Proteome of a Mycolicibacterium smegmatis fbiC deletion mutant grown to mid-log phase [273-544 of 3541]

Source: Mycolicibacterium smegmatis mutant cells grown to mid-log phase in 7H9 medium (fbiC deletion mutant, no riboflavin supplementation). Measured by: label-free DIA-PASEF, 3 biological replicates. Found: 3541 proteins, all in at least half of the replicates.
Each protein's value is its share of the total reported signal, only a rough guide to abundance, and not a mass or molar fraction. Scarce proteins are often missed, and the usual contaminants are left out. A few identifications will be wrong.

- rpmE (Large ribosomal subunit protein bL31) — 0.081%
- MSMEG_1878 (S30AE family protein) — 0.081%
- alaS (Alanine--tRNA ligase) — 0.081%
- dprE2 (Decaprenylphosphoryl-2-keto-beta-D-erythro-pentose reductase) — 0.08%
- serS (Serine--tRNA ligase) — 0.08%
- thrS (Threonine--tRNA ligase) — 0.08%
- MSMEG_1642 (ABC transporter, ATP-binding protein) — 0.08%
- asd (aspartate-semialdehyde dehydrogenase) — 0.08%
- MSMEG_2695 (35 kDa protein) — 0.079%
- ino1 (Inositol-3-phosphate synthase) — 0.079%
- MSMEG_4723 (Helicase HerA-like C-terminal domain-containing protein) — 0.079%
- MSMEG_5042 (ATP-dependent rna helicase, dead/deah box family protein) — 0.079%
- MSMEG_6392 (polyketide synthase) — 0.078%
- trpA (tryptophan synthase, alpha subunit) — 0.078%
- MSMEG_1821 (acyl-CoA dehydrogenase) — 0.078%
- MSMEG_6092 (Lsr2 protein) — 0.077%
- MSMEG_2528 (glycerate kinase) — 0.077%
- ftsZ (cell division protein FtsZ) — 0.077%
- aroG (Phospho-2-dehydro-3-deoxyheptonate aldolase AroG) — 0.077%
- MSMEG_6907 (MmcI protein) — 0.077%
- MSMEG_6518 (Uncharacterized protein MSMEG_6518/MSMEI_6344) — 0.077%
- MSMEG_5427 (ribose-phosphate pyrophosphokinase) — 0.077%
- MSMEG_0639 (oligopeptide transport ATP-binding protein AppF) — 0.076%
- MSMEG_1046 (ABC-type molybdenum transport system, ATPase component) — 0.076%
- MSMEG_6565 (N-acetyltransferase domain-containing protein) — 0.076%
- MSMEG_3839 (DNA polymerase I) — 0.076%
- MSMEG_5248 (acyl-[ACP] desaturase) — 0.074%
- zwf (glucose-6-phosphate 1-dehydrogenase) — 0.074%
- groES (Co-chaperonin GroES) — 0.074%
- ksgA (dimethyladenosine transferase) — 0.074%
- pntA (NAD(P) transhydrogenase, alpha subunit) — 0.073%
- MSMEG_5070 (Trypsin) — 0.073%
- tatA (Sec-independent protein translocase protein TatA) — 0.073%
- MSMEG_5244 (two component transcriptional regulatory protein devr) — 0.073%
- MSMEG_6105 (cell division protein) — 0.073%
- MSMEG_2839 (transcriptional accessory protein) — 0.073%
- MSMEG_1809 (putative thiosulfate sulfurtransferase) — 0.072%
- MSMEG_6353 (delta3,5-delta2,4-dienoyl-CoA isomerase) — 0.072%
- MSMEG_2026 (short chain dehydrogenase) — 0.071%
- MSMEG_1629 (Uncharacterized protein) — 0.071%
- rpmB (ribosomal protein L28) — 0.071%
- MSMEG_2365 (glutamyl-tRNA(Gln) amidotransferase subunit A) — 0.071%
- ppk (polyphosphate kinase) — 0.071%
- MSMEG_1416 (Pyridine nucleotide-disulphide oxidoreductase) — 0.071%
- metZ (O-succinylhomoserine sulfhydrylase) — 0.07%
- MSMEG_6410 (Putative Rieske 2Fe-2S iron-sulfur protein MSMEG_6410/MSMEI_6242) — 0.07%
- MSMEG_1996 (N5,N10- methylenetetrahydromethanopterin reductase-related protein) — 0.07%
- rplU (Large ribosomal subunit protein bL21) — 0.069%
- MSMEG_1934 (ATP-binding protein) — 0.069%
- trpD (Anthranilate phosphoribosyltransferase) — 0.069%
- MSMEG_2739 (LGFP repeat protein) — 0.069%
- thpA (D-threitol-binding protein) — 0.069%
- MSMEG_0690 (iron-sulfur cluster-binding protein) — 0.069%
- topA (DNA topoisomerase 1) — 0.069%
- MSMEG_1954 (ABC1 family protein) — 0.069%
- prrA (DNA-binding response regulator PrrA) — 0.069%
- MSMEG_2410 (putative serine-threonine protein kinase) — 0.068%
- MSMEG_1680 (Fimbrial assembly protein FimA) — 0.068%
- MSMEG_1603 (Uncharacterized oxidoreductase MSMEG_1603/MSMEI_1564) — 0.068%
- whiA (Probable cell division protein WhiA) — 0.068%
- MSMEG_4200 (peptidase M20) — 0.068%
- mtrA (DNA-binding response regulator MtrA) — 0.068%
- purH (bifunctional purine biosynthesis protein PurH) — 0.067%
- MSMEG_1684 (Primosomal protein) — 0.067%
- tpiA (triosephosphate isomerase) — 0.067%
- gltX (Glutamate--tRNA ligase) — 0.067%
- MSMEG_5676 (citrate synthase) — 0.066%
- argS (Arginine--tRNA ligase) — 0.065%
- glf (UDP-galactopyranose mutase) — 0.065%
- guaB1 (GMP reductase) — 0.065%
- MSMEG_5773 (fatty acid desaturase) — 0.065%
- MSMEG_4287 (integral membrane protein) — 0.065%
- MSMEG_3667 (para-nitrobenzyl esterase) — 0.064%
- pyc (pyruvate carboxylase) — 0.064%
- proC (pyrroline-5-carboxylate reductase) — 0.064%
- thiO (glycine oxidase ThiO) — 0.064%
- dhaK (dihydroxyacetone kinase, DhaK subunit) — 0.064%
- MSMEG_4753 (antioxidant, AhpC/TSA family protein) — 0.064%
- MSMEG_3058 (lipoprotein, nlpa family protein) — 0.064%
- ppm1 (Polyprenol monophosphomannose synthase) — 0.064%
- metG (methionyl-tRNA synthetase) — 0.063%
- MSMEG_5250 (CalR9 protein) — 0.063%
- MSMEG_2611 (pyridine nucleotide-disulphide oxidoreductase family protein) — 0.063%
- MSMEG_2382 (5-carboxymethyl-2-hydroxymuconate delta-isomerase) — 0.063%
- MSMEG_3253 (SalK) — 0.063%
- MSMEG_5068 (Mrp protein) — 0.063%
- mspB (Porin MspB) — 0.063%
- rpmC (Large ribosomal subunit protein uL29) — 0.063%
- MSMEG_6398 (antigen 85-A) — 0.063%
- MSMEG_0224 (O-methyltransferase MdmC) — 0.063%
- MSMEG_3935 (Sigma 54 modulation/S30EA ribosomal protein C-terminal domain-containing protein) — 0.063%
- MSMEG_1049 (methyltransferase, UbiE/COQ5 family protein) — 0.063%
- MSMEG_4340 (NAD/mycothiol-dependent formaldehyde dehydrogenase) — 0.062%
- MSMEG_1735 (dihydrolipoamide dehydrogenase) — 0.062%
- MSMEG_5720 (putative 3-hydroxyacyl-CoA dehydrogenase) — 0.061%
- add (adenosine deaminase) — 0.061%
- valS (valyl-tRNA synthetase) — 0.061%
- MSMEG_6257 (asparate kinase, monofunctional class) — 0.061%
- MSMEG_6193 (anion-transporting ATPase) — 0.061%
- MSMEG_5055 (NAD-dependent malic enzyme) — 0.061%
- leuC (3-isopropylmalate dehydratase, large subunit) — 0.061%
- pknA (serine/threonine protein kinase PknA) — 0.061%
- pat (Aromatic amino acid aminotransferase) — 0.06%
- MSMEG_4188 (short chain dehydrogenase) — 0.06%
- trpC (Indole-3-glycerol phosphate synthase) — 0.06%
- MSMEG_4709 (enoyl-CoA hydratase) — 0.06%
- MSMEG_6454 (Luciferase-like domain-containing protein) — 0.06%
- gdh (NAD-specific glutamate dehydrogenase) — 0.059%
- purB (adenylosuccinate lyase) — 0.059%
- MSMEG_6285 (DNA polymerase III gamma/tau subunit) — 0.059%
- ppc (Phosphoenolpyruvate carboxylase) — 0.059%
- MSMEG_1033 (ribonucleoside-diphosphate reductase, beta subunit) — 0.059%
- thiD (phosphomethylpyrimidine kinase) — 0.058%
- purK (phosphoribosylaminoimidazole carboxylase, ATPase subunit) — 0.058%
- MSMEG_3280 (polyamine-binding lipoprotein) — 0.058%
- galU (UTP-glucose-1-phosphate uridylyltransferase) — 0.058%
- trpS (tryptophanyl-tRNA synthetase) — 0.058%
- glfT2 (Galactofuranosyltransferase GlfT2) — 0.058%
- pafA (Pup--protein ligase) — 0.058%
- atpFH (ATP synthase subunit b-delta) — 0.058%
- thiG (Thiazole synthase) — 0.057%
- MSMEG_6471 (glycine/D-amino acid oxidase) — 0.057%
- MSMEG_0401 (putative non-ribosomal peptide synthase) — 0.057%
- MSMEG_1652 (O-acetylhomoserine sulfhydrylase) — 0.057%
- MSMEG_1055 (hexapeptide transferase family protein) — 0.057%
- MSMEG_2033 (oxidoreductase, zinc-binding dehydrogenase family protein) — 0.056%
- MSMEG_2762 (inositol-1-monophosphatase) — 0.056%
- MSMEG_3708 (Catalase-related peroxidase) — 0.056%
- MSMEG_5081 (DUF3117 domain-containing protein) — 0.055%
- nusA (transcription termination factor NusA) — 0.055%
- serB (phosphoserine phosphatase) — 0.055%
- MSMEG_5275 (permease of the major facilitator superfamily protein) — 0.055%
- MSMEG_5725 (PLP-dependent aminotransferases) — 0.055%
- MSMEG_1265 (Uncharacterized protein) — 0.055%
- MSMEG_1574 (glutamate decarboxylase) — 0.055%
- MSMEG_4999 (bacterial extracellular solute-binding protein, family protein 5) — 0.055%
- MSMEG_3178 (DNA polymerase III alpha subunit) — 0.055%
- sppA (signal peptide peptidase SppA, 67K type) — 0.055%
- MSMEG_2407 (Aldo-keto reductase MSMEG_2407/MSMEI_2346) — 0.055%
- map (methionine aminopeptidase, type I) — 0.055%
- dapA (dihydrodipicolinate synthase) — 0.055%
- ligA (DNA ligase A) — 0.054%
- MSMEG_1216 (ABC-type transport system periplasmic substrate-binding protein) — 0.054%
- ychF (GTP-binding protein YchF) — 0.054%
- MSMEG_0976 (Uncharacterized protein) — 0.053%
- dapB (4-hydroxy-tetrahydrodipicolinate reductase) — 0.053%
- sufC (FeS assembly ATPase SufC) — 0.053%
- MSMEG_6078 (LpqE protein) — 0.053%
- trpB (tryptophan synthase, beta subunit) — 0.053%
- MSMEG_1090 (Amidase) — 0.053%
- MSMEG_4303 (methyltransferase) — 0.053%
- clpX (ATP-dependent Clp protease ATP-binding subunit ClpX) — 0.053%
- MSMEG_0779 (short-chain dehydrogenase/reductase SDR) — 0.052%
- MSMEG_1905 (acyl-CoA dehydrogenase protein) — 0.052%
- dnaN (Beta sliding clamp) — 0.052%
- uvrA (excinuclease ABC, A subunit) — 0.052%
- MSMEG_5265 (putative cystathionine gamma-synthase) — 0.052%
- MSMEG_6142 (UDP-glucose 4-epimerase) — 0.052%
- MSMEG_0572 (Sulfur reduction protein DsrE) — 0.052%
- MSMEG_5681 (probable ferredoxin/ferredoxin--NADP reductase) — 0.052%
- MSMEG_5658 (epoxide hydrolase) — 0.051%
- MSMEG_3148 (DUF58 domain-containing protein) — 0.051%
- MSMEG_4301 (acyl-CoA synthase) — 0.051%
- sdhC (succinate dehydrogenase, cytochrome b556 subunit) — 0.051%
- MSMEG_1342 (UPF0336 protein MSMEG_1342) — 0.051%
- purT (Formate-dependent phosphoribosylglycinamide formyltransferase) — 0.051%
- MSMEG_1665 (aldehyde dehydrogenase (NAD) family protein) — 0.051%
- MSMEG_5733 (universal stress protein family protein) — 0.051%
- MSMEG_6409 (acyltransferase family protein) — 0.051%
- hybA (hydrogenase-2, small subunit) — 0.051%
- hisS (histidyl-tRNA synthetase) — 0.051%
- MSMEG_1927 (cobyrinic Acid a,c-diamide synthase) — 0.051%
- MSMEG_3689 (sodium:solute symporter) — 0.05%
- secA2 (Protein translocase subunit SecA 2) — 0.05%
- MSMEG_4273 (integral membrane protein) — 0.05%
- MSMEG_4692 (Uncharacterized protein MSMEG_4692/MSMEI_4575) — 0.05%
- MSMEG_6317 (lipolytic enzyme, G-D-S-L) — 0.05%
- MSMEG_0531 (putative acyl-CoA dehydrogenase) — 0.05%
- thrC (Threonine synthase) — 0.05%
- uppS (Decaprenyl diphosphate synthase) — 0.05%
- MSMEG_5225 (Lipid droplet-associated protein) — 0.05%
- ispG (4-hydroxy-3-methylbut-2-en-1-yl diphosphate synthase) — 0.05%
- ilvA (threonine dehydratase) — 0.049%
- MSMEG_4270 (adenosine kinase) — 0.049%
- MSMEG_0899 (prolyl oligopeptidase family protein) — 0.049%
- ftsE (cell division ATP-binding protein FtsE) — 0.049%
- tylF (Macrocin-O-methyltransferase) — 0.049%
- ppa (inorganic pyrophosphatase) — 0.049%
- MSMEG_6329 (Glycolipid-binding family protein) — 0.048%
- MSMEG_6512 (acyl-CoA dehydrogenase domain protein) — 0.048%
- MSMEG_2728 (glutamate transport ATP-binding protein GluA) — 0.048%
- MSMEG_0912 (3-hydroxybutyryl-CoA dehydrogenase) — 0.048%
- MSMEG_4367 (Formamidase) — 0.048%
- MSMEG_5117 (proline dehydrogenase) — 0.048%
- MSMEG_5435 (Putative ligase MSMEG_5435/MSMEI_5285) — 0.048%
- MSMEG_5037 (oxidoreductase, FAD-binding) — 0.048%
- adk (Adenylate kinase) — 0.048%
- rne (Ribonuclease E) — 0.048%
- MSMEG_0198 (acyl-CoA dehydrogenase, C- domain protein) — 0.048%
- mshC (L-cysteine:1D-myo-inositol 2-amino-2-deoxy-alpha-D-glucopyranoside ligase) — 0.048%
- MSMEG_6757 (glycerol operon regulatory protein) — 0.048%
- MSMEG_5734 (alpha-methylacyl-CoA racemase) — 0.048%
- aroA (3-phosphoshikimate 1-carboxyvinyltransferase) — 0.047%
- MSMEG_6520 (orotate phosphoribosyltransferase) — 0.047%
- MSMEG_3234 (integral membrane protein) — 0.047%
- MSMEG_0402 (linear gramicidin synthetase subunit D) — 0.047%
- MSMEG_2731 (Uncharacterized protein MSMEG_2731/MSMEI_2664) — 0.047%
- MSMEG_0007 (DUF3566 domain-containing protein) — 0.047%
- aroC (Chorismate synthase) — 0.047%
- MSMEG_5903 (oxidoreductase, short chain dehydrogenase/reductase family protein) — 0.047%
- MSMEG_5732 (monooxygenase) — 0.047%
- MSMEG_1547 (glycerol dehydratase large subunit) — 0.047%
- MSMEG_5485 (molybdopterin biosynthesis protein) — 0.047%
- MSMEG_1513 (Luciferase-like domain-containing protein) — 0.046%
- MSMEG_5277 (probable enoyl-CoA hydratase) — 0.046%
- MSMEG_0537 (DUF5313 domain-containing protein) — 0.046%
- ndk (Nucleoside diphosphate kinase) — 0.046%
- atpG (ATP synthase gamma chain) — 0.046%
- MSMEG_1479 (Putative S-adenosyl-L-methionine-dependent methyltransferase MSMEG_1479/MSMEI_1443) — 0.046%
- MSMEG_0640 (oligopeptide transport ATP-binding protein OppD) — 0.046%
- MSMEG_6938 (ParB-like partition proteins) — 0.046%
- MSMEG_3903 (Low molecular weight antigen MTB12) — 0.046%
- MSMEG_2669 (Hydrolase) — 0.045%
- MSMEG_0035 (FHA domain protein) — 0.045%
- MSMEG_3465 (acyl-CoA synthase) — 0.045%
- MSMEG_4535 (Trehalase) — 0.045%
- ilvB (acetolactate synthase, large subunit, biosynthetic type) — 0.045%
- MSMEG_1764 (L-lysine-epsilon aminotransferase) — 0.045%
- MSMEG_4474 (acyl-CoA oxidase) — 0.045%
- alc (allantoicase) — 0.045%
- menB (1,4-dihydroxy-2-naphthoyl-CoA synthase) — 0.045%
- pgm (phosphoglucomutase, alpha-D-glucose phosphate-specific) — 0.045%
- thiC (thiamine biosynthesis protein ThiC) — 0.045%
- MSMEG_2750 (iron-dependent repressor IdeR) — 0.044%
- MSMEG_1517 (spfh domain/band 7 family protein, putative) — 0.044%
- mutA (methylmalonyl-CoA mutase, small subunit) — 0.044%
- MSMEG_6414 (Septum formation-related domain-containing protein) — 0.044%
- trxB (thioredoxin-disulfide reductase) — 0.044%
- MSMEG_3215 (ABC-type molybdenum transport system, ATPase component/photorepair protein PhrA) — 0.044%
- MSMEG_5404 (propionate--CoA ligase) — 0.044%
- dop (Pup deamidase/depupylase) — 0.044%
- MSMEG_1957 (Hydrolase) — 0.044%
- MSMEG_1052 (amino acid carrier protein) — 0.044%
- MSMEG_1803 (RsbW protein) — 0.043%
- MSMEG_2940 (Probable transcriptional regulatory protein MSMEG_2940/MSMEI_2866) — 0.043%
- MSMEG_6073 (Uncharacterized tRNA/rRNA methyltransferase MSMEG_6073/MSMEI_5913) — 0.043%
- MSMEG_3880 (nitrilase/cyanide hydratase and apolipoprotein N-acyltransferase) — 0.043%
- MSMEG_0108 (acyl-CoA dehydrogenase) — 0.043%
- MSMEG_0863 (short chain dehydrogenase) — 0.043%
- metH (methionine synthase) — 0.043%
- MSMEG_4192 (DUF3090 domain-containing protein) — 0.043%
- MSMEG_4252 (Polyketide cyclase / dehydrase and lipid transport) — 0.043%
- MSMEG_5706 (DNA or RNA helicase of superfamily protein II) — 0.043%
- MSMEG_1039 (Periplasmic binding protein) — 0.043%
- hpt (hypoxanthine phosphoribosyltransferase) — 0.043%
- MSMEG_5837 (glutathione peroxidase family protein) — 0.042%
- MSMEG_3881 (proline dipeptidase) — 0.042%
- MSMEG_1655 (hydrolase, alpha/beta fold family protein, putative) — 0.042%
- MSMEG_3662 (mannose-binding lectin) — 0.042%
- opcA (OpcA protein) — 0.042%
- mftC (Mycofactocin maturase MftC) — 0.042%
- MSMEG_4976 (isochorismatase hydrolase) — 0.042%
- MSMEG_4240 (polyprenyl synthetase) — 0.042%
- MSMEG_1704 (ABC transporter) — 0.042%
- MSMEG_5454 (choloylglycine hydrolase, putative) — 0.042%
- MSMEG_0400 (peptide synthetase) — 0.042%
- purC (Phosphoribosylaminoimidazole-succinocarboxamide synthase) — 0.042%
- proA (Gamma-glutamyl phosphate reductase) — 0.042%
- pdxS (Pyridoxal 5'-phosphate synthase subunit PdxS) — 0.041%
- MSMEG_6804 (sugar ABC transporter substrate-binding protein) — 0.041%
- MSMEG_3619 (short chain dehydrogenase) — 0.041%
- MSMEG_6318 (putative diol dehydratase reactivation protein) — 0.041%